Mycolicibacterium smegmatis hisG ATP phosphoribosyltransferase

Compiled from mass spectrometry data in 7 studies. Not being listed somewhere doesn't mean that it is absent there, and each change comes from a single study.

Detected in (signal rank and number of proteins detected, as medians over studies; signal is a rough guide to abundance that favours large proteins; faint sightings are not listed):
• cultured cells	rank 640 of 3200 (6 studies, 240 to 840)

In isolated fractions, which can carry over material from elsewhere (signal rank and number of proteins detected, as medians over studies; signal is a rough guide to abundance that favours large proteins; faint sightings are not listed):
• cultured cells, soluble fraction	rank 410 of 1600 (1 study)
• cultured cells, ribosomes	rank 870 of 3100 (1 study)